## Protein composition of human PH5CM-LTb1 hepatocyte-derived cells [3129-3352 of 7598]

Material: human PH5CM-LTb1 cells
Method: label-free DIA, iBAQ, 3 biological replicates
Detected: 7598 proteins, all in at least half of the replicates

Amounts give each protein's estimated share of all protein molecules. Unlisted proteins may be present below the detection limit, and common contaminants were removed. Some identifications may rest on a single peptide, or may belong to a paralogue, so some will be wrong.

CARS2 (Probable cysteine--tRNA ligase, mitochondrial) | 13 ppm
PIP4K2C (Phosphatidylinositol 5-phosphate 4-kinase type-2 gamma) | 13 ppm
LOXL2 (Lysyl oxidase homolog 2) | 13 ppm
DNAJB2 (DnaJ homolog subfamily B member 2) | 13 ppm
LANCL2 (LanC-like protein 2) | 13 ppm
PM20D2 (Xaa-Arg dipeptidase) | 13 ppm
GMDS (GDP-mannose 4,6 dehydratase) | 13 ppm
VCPIP1 (Deubiquitinating protein VCPIP1) | 13 ppm
MED17 (Mediator of RNA polymerase II transcription subunit 17) | 13 ppm
SMG9 (Nonsense-mediated mRNA decay factor SMG9) | 13 ppm
FBXO22 (F-box only protein 22) | 13 ppm
THUMPD3 (tRNA (guanine(6)-N(2))-methyltransferase THUMP3) | 13 ppm
TRIP12 (E3 ubiquitin-protein ligase TRIP12) | 13 ppm
MT-ND4 (NADH-ubiquinone oxidoreductase chain 4) | 13 ppm, found in 2 of 3
CUL4A (Cullin-4A) | 13 ppm
TDP2 (Tyrosyl-DNA phosphodiesterase 2) | 13 ppm
SYMPK (Symplekin) | 13 ppm
UNC119B (Protein unc-119 homolog B) | 13 ppm
RIF1 (Telomere-associated protein RIF1) | 13 ppm
SELENOI (Ethanolaminephosphotransferase 1) | 13 ppm
GSDME (Gasdermin-E) | 13 ppm
UTP11 (Probable U3 small nucleolar RNA-associated protein 11) | 13 ppm
CHUK (Inhibitor of nuclear factor kappa-B kinase subunit alpha) | 13 ppm
MTHFD2 (Bifunctional methylenetetrahydrofolate dehydrogenase/cyclohydrolase, mitochondrial) | 13 ppm
REXO4 (RNA exonuclease 4) | 13 ppm
TMBIM6 (Bax inhibitor 1) | 13 ppm
PYCR3 (Pyrroline-5-carboxylate reductase 3) | 13 ppm
GFPT2 (Glutamine--fructose-6-phosphate aminotransferase [isomerizing] 2) | 13 ppm
COMMD3 (COMM domain-containing protein 3) | 13 ppm
SLC7A1 (High affinity cationic amino acid transporter 1) | 13 ppm
NADK2 (NAD kinase 2, mitochondrial) | 13 ppm
PTK7 (Inactive tyrosine-protein kinase 7) | 13 ppm
ANK1 (Ankyrin-1) | 13 ppm
HMGN4 (High mobility group nucleosome-binding domain-containing protein 4) | 13 ppm
WDR46 (WD repeat-containing protein 46) | 13 ppm
HIF1AN (Hypoxia-inducible factor 1-alpha inhibitor) | 13 ppm
UTP3 (Something about silencing protein 10) | 13 ppm
COMMD2 (COMM domain-containing protein 2) | 13 ppm
POLR1G (DNA-directed RNA polymerase I subunit RPA34) | 13 ppm
MYO1E (Unconventional myosin-Ie) | 13 ppm
SPECC1 (Cytospin-B) | 13 ppm
ABHD14B (Putative protein-lysine deacylase ABHD14B) | 13 ppm
ALG1 (Chitobiosyldiphosphodolichol beta-mannosyltransferase) | 13 ppm
CCNK (Cyclin-K) | 13 ppm
CTDSPL2 (CTD small phosphatase-like protein 2) | 13 ppm
ELP5 (Elongator complex protein 5) | 13 ppm
PDIA5 (Protein disulfide-isomerase A5) | 13 ppm
SEC24D (Protein transport protein Sec24D) | 13 ppm
PDLIM2 (PDZ and LIM domain protein 2) | 13 ppm
CCDC59 (Thyroid transcription factor 1-associated protein 26) | 13 ppm
NOC4L (Nucleolar complex protein 4 homolog) | 13 ppm
RAB8B (Ras-related protein Rab-8B) | 13 ppm
POLR1A (DNA-directed RNA polymerase I subunit RPA1) | 13 ppm
COA3 (Cytochrome c oxidase assembly factor 3 homolog, mitochondrial) | 12 ppm
SNAPIN (SNARE-associated protein Snapin) | 12 ppm
TUBGCP3 (Gamma-tubulin complex component 3) | 12 ppm
PLCG1 (1-phosphatidylinositol 4,5-bisphosphate phosphodiesterase gamma-1) | 12 ppm
MTMR6 (Phosphatidylinositol-3,5-bisphosphate 3-phosphatase MTMR6) | 12 ppm
ATAD1 (Outer mitochondrial transmembrane helix translocase) | 12 ppm
HAX1 (HCLS1-associated protein X-1) | 12 ppm
MYO1D (Unconventional myosin-Id) | 12 ppm
SNRNP27 (U4/U6.U5 small nuclear ribonucleoprotein 27 kDa protein) | 12 ppm
CHEK1 (Serine/threonine-protein kinase Chk1) | 12 ppm
GAA (Lysosomal alpha-glucosidase) | 12 ppm
ZC3HC1 (Zinc finger C3HC-type protein 1) | 12 ppm
ECE1 (Endothelin-converting enzyme 1) | 12 ppm
MRPL48 (Large ribosomal subunit protein mL48) | 12 ppm
FNTA (Protein farnesyltransferase/geranylgeranyltransferase type-1 subunit alpha) | 12 ppm
LIMS1 (LIM and senescent cell antigen-like-containing domain protein 1) | 12 ppm
NCK2 (Cytoplasmic protein NCK2) | 12 ppm
STX6 (Syntaxin-6) | 12 ppm
FOSL1 (Fos-related antigen 1) | 12 ppm
AGTRAP (Type-1 angiotensin II receptor-associated protein) | 12 ppm
SORBS3 (Vinexin) | 12 ppm
CTR9 (RNA polymerase-associated protein CTR9 homolog) | 12 ppm
ACTR10 (Actin-related protein 10) | 12 ppm
GBF1 (Golgi-specific brefeldin A-resistance guanine nucleotide exchange factor 1) | 12 ppm
HECTD3 (E3 ubiquitin-protein ligase HECTD3) | 12 ppm
NT5C3A (Cytosolic 5'-nucleotidase 3A) | 12 ppm
MEAK7 (MTOR-associated protein MEAK7) | 12 ppm
ATXN2 (Ataxin-2) | 12 ppm
SAMD1 (Sterile alpha motif domain-containing protein 1) | 12 ppm
ACOT1 (Acyl-coenzyme A thioesterase 1) | 12 ppm
HPS5 (BLOC-2 complex member HPS5) | 12 ppm
BMS1 (Ribosome biogenesis protein BMS1 homolog) | 12 ppm
CCND1 (G1/S-specific cyclin-D1) | 12 ppm
YIPF4 (Protein YIPF4) | 12 ppm
PAK4 (Serine/threonine-protein kinase PAK 4) | 12 ppm
GPT2 (Alanine aminotransferase 2) | 12 ppm
MMGT1 (ER membrane protein complex subunit 5) | 12 ppm
TEX10 (Testis-expressed protein 10) | 12 ppm
MED4 (Mediator of RNA polymerase II transcription subunit 4) | 12 ppm
AVEN (Cell death regulator Aven) | 12 ppm
CDC42EP4 (Cdc42 effector protein 4) | 12 ppm
NMD3 (60S ribosomal export protein NMD3) | 12 ppm
NEDD4 (E3 ubiquitin-protein ligase NEDD4) | 12 ppm
TTC27 (Tetratricopeptide repeat protein 27) | 12 ppm
CLIP1 (CAP-Gly domain-containing linker protein 1) | 12 ppm
SZRD1 (SUZ RNA-binding domain-containing) | 12 ppm
TBXT (T-box transcription factor T) | 12 ppm
NOA1 (Nitric oxide-associated protein 1) | 12 ppm
EXOC3 (Exocyst complex component 3) | 12 ppm
GNAQ (Guanine nucleotide-binding protein G(q) subunit alpha) | 12 ppm
PRKCA (Protein kinase C alpha type) | 12 ppm
ARHGEF28 (Rho guanine nucleotide exchange factor 28) | 12 ppm
MND1 (Meiotic nuclear division protein 1 homolog) | 12 ppm
NEDD1 (Protein NEDD1) | 12 ppm
SNX15 (Sorting nexin-15) | 12 ppm
ANKRD1 (Ankyrin repeat domain-containing protein 1) | 12 ppm
SPNS1 (Protein spinster homolog 1) | 12 ppm
APOOL (MICOS complex subunit MIC27) | 12 ppm
NUP160 (Nuclear pore complex protein Nup160) | 12 ppm
OPTN (Optineurin) | 12 ppm
FTL (Ferritin light chain) | 12 ppm
POLR3K (DNA-directed RNA polymerase III subunit RPC10) | 12 ppm
GRIPAP1 (GRIP1-associated protein 1) | 12 ppm
CLP1 (Polyribonucleotide 5'-hydroxyl-kinase Clp1) | 12 ppm
ABLIM1 (Actin-binding LIM protein 1) | 12 ppm
UTRN (Utrophin) | 12 ppm
RHOT2 (Mitochondrial Rho GTPase 2) | 12 ppm
WDR70 (WD repeat-containing protein 70) | 12 ppm
POTEF (POTE ankyrin domain family member F) | 12 ppm
CHID1 (Chitinase domain-containing protein 1) | 12 ppm
NSMCE2 (E3 SUMO-protein ligase NSE2) | 12 ppm
CCDC43 (Coiled-coil domain-containing protein 43) | 12 ppm
FAM20B (Glycosaminoglycan xylosylkinase) | 12 ppm
PINX1 (PIN2/TERF1-interacting telomerase inhibitor 1) | 12 ppm
AXL (Tyrosine-protein kinase receptor UFO) | 12 ppm
CERS2 (Ceramide synthase 2) | 12 ppm
SDF2L1 (Stromal cell-derived factor 2-like protein 1) | 12 ppm
GEM (GTP-binding protein GEM) | 12 ppm
MYL9 (Myosin regulatory light polypeptide 9) | 12 ppm
WDR33 (pre-mRNA 3' end processing protein WDR33) | 12 ppm
IRF3 (Interferon regulatory factor 3) | 12 ppm
PELO (Protein pelota homolog) | 12 ppm
HECTD1 (E3 ubiquitin-protein ligase HECTD1) | 12 ppm
AP1S2 (AP-1 complex subunit sigma-2) | 12 ppm
GOLGA2 (Golgin subfamily A member 2) | 12 ppm
ZNF638 (Zinc finger protein 638) | 12 ppm
WTAP (Pre-mRNA-splicing regulator WTAP) | 12 ppm
SPAG5 (Sperm-associated antigen 5) | 12 ppm
SKP2 (S-phase kinase-associated protein 2) | 12 ppm
RETREG3 (Reticulophagy regulator 3) | 12 ppm
SETD3 (Actin-histidine N-methyltransferase) | 12 ppm
ACSL1 (Long-chain-fatty-acid--CoA ligase 1) | 12 ppm
MRPL3 (Large ribosomal subunit protein uL3m) | 12 ppm
PXN (Paxillin) | 12 ppm
ADAM9 (Disintegrin and metalloproteinase domain-containing protein 9) | 12 ppm
DOCK7 (Dedicator of cytokinesis protein 7) | 12 ppm
TCAF1 (TRPM8 channel-associated factor 1) | 12 ppm
TUFT1 (Tuftelin) | 12 ppm
PARVB (Beta-parvin) | 12 ppm
GJA1 (Gap junction alpha-1 protein) | 12 ppm
HMCES (Abasic site processing protein HMCES) | 12 ppm
PLBD2 (Putative phospholipase B-like 2) | 12 ppm
TP53BP2 (Apoptosis-stimulating of p53 protein 2) | 12 ppm
DCAF7 (DDB1- and CUL4-associated factor 7) | 12 ppm
ZNF428 (Zinc finger protein 428) | 12 ppm
SYNGR1 (Synaptogyrin-1) | 12 ppm
AIFM2 (Ferroptosis suppressor protein 1) | 12 ppm
STX17 (Syntaxin-17) | 12 ppm
PDCL (Phosducin-like protein) | 12 ppm
FAR1 (Fatty acyl-CoA reductase 1) | 12 ppm
NOL3 (Nucleolar protein 3) | 12 ppm
OTUD4 (OTU domain-containing protein 4) | 11 ppm
CCDC85C (Coiled-coil domain-containing protein 85C) | 11 ppm
MTA3 (Metastasis-associated protein MTA3) | 11 ppm
SGTB (Small glutamine-rich tetratricopeptide repeat-containing protein beta) | 11 ppm
TACO1 (Translational activator of cytochrome c oxidase 1) | 11 ppm
CKS2 (Cyclin-dependent kinases regulatory subunit 2) | 11 ppm
TGFB2 (Transforming growth factor beta-2 proprotein) | 11 ppm
HBS1L (HBS1-like protein) | 11 ppm
RAB27A (Ras-related protein Rab-27A) | 11 ppm
PLAAT3 (Phospholipase A and acyltransferase 3) | 11 ppm
SARS2 (Serine--tRNA ligase, mitochondrial) | 11 ppm
DNAJC17 (DnaJ homolog subfamily C member 17) | 11 ppm
TMA16 (Translation machinery-associated protein 16) | 11 ppm
MEPCE (7SK snRNA methylphosphate capping enzyme) | 11 ppm
NUDT9 (ADP-ribose pyrophosphatase, mitochondrial) | 11 ppm
NOL9 (Polynucleotide 5'-hydroxyl-kinase NOL9) | 11 ppm
PCYT2 (Ethanolamine-phosphate cytidylyltransferase) | 11 ppm
AMFR (E3 ubiquitin-protein ligase AMFR) | 11 ppm
PARN (Poly(A)-specific ribonuclease PARN) | 11 ppm
MMTAG2 (Multiple myeloma tumor-associated protein 2) | 11 ppm
IFT74 (Intraflagellar transport protein 74 homolog) | 11 ppm
MINPP1 (Multiple inositol polyphosphate phosphatase 1) | 11 ppm
VPS45 (Vacuolar protein sorting-associated protein 45) | 11 ppm
ATPAF1 (ATP synthase mitochondrial F1 complex assembly factor 1) | 11 ppm
AAMDC (Mth938 domain-containing protein) | 11 ppm
PREB (Guanine nucleotide-exchange factor SEC12) | 11 ppm
DCTN6 (Dynactin subunit 6) | 11 ppm
ALPP (Alkaline phosphatase, placental type) | 11 ppm
EIPR1 (EARP and GARP complex-interacting protein 1) | 11 ppm
FHL1 (Four and a half LIM domains protein 1) | 11 ppm
ZFYVE19 (Abscission/NoCut checkpoint regulator) | 11 ppm
MLPH (Melanophilin) | 11 ppm
NEMF (Ribosome quality control complex subunit NEMF) | 11 ppm
ZNF598 (E3 ubiquitin-protein ligase ZNF598) | 11 ppm
LYRM7 (Complex III assembly factor LYRM7) | 11 ppm, found in 2 of 3
PRMT3 (Protein arginine N-methyltransferase 3) | 11 ppm
MRPS12 (Small ribosomal subunit protein uS12m) | 11 ppm
AASS (Alpha-aminoadipic semialdehyde synthase, mitochondrial) | 11 ppm
SPATS2 (Spermatogenesis-associated serine-rich protein 2) | 11 ppm
FAM114A2 (Protein FAM114A2) | 11 ppm
UHRF1 (E3 ubiquitin-protein ligase UHRF1) | 11 ppm
AGL (Glycogen debranching enzyme) | 11 ppm
SELENOH (Selenoprotein H) | 11 ppm
ALDH6A1 (Methylmalonate-semialdehyde/malonate-semialdehyde dehydrogenase [acylating], mitochondrial) | 11 ppm
TTC5 (Tetratricopeptide repeat protein 5) | 11 ppm
DDX51 (ATP-dependent RNA helicase DDX51) | 11 ppm
POLR3C (DNA-directed RNA polymerase III subunit RPC3) | 11 ppm
VPS16 (Vacuolar protein sorting-associated protein 16 homolog) | 11 ppm
GTPBP8 (GTP-binding protein 8) | 11 ppm
COX19 (Cytochrome c oxidase assembly protein COX19) | 11 ppm
TBC1D9B (TBC1 domain family member 9B) | 11 ppm
NAA30 (N-alpha-acetyltransferase 30) | 11 ppm
ZHX2 (Zinc fingers and homeoboxes protein 2) | 11 ppm
DIS3L2 (DIS3-like exonuclease 2) | 11 ppm
GLE1 (mRNA export factor GLE1) | 11 ppm
CPSF4 (Cleavage and polyadenylation specificity factor subunit 4) | 11 ppm
VPS36 (Vacuolar protein-sorting-associated protein 36) | 11 ppm
SLC29A1 (Equilibrative nucleoside transporter 1) | 11 ppm
WNK1 (Serine/threonine-protein kinase WNK1) | 11 ppm
RNF169 (E3 ubiquitin-protein ligase RNF169) | 11 ppm